## Xenopus tropicalis Eukaryotic translation elongation factor 1 gamma (eef1g) [A0A6I8Q7V6]

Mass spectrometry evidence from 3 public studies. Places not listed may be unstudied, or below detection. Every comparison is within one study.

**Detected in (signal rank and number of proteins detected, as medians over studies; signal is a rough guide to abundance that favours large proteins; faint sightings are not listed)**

  embryo [no. 63 of 1900 (1 study)]
  toe tip with claw [no. 150 of 2100 (1 study)]
  toe tip [no. 220 of 2300 (1 study)]
  back skin [no. 250 of 2100 (1 study)]

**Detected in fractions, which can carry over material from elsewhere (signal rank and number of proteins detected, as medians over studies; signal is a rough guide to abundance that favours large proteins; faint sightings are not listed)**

  skin, stratum corneum [no. 190 of 1200 (1 study)]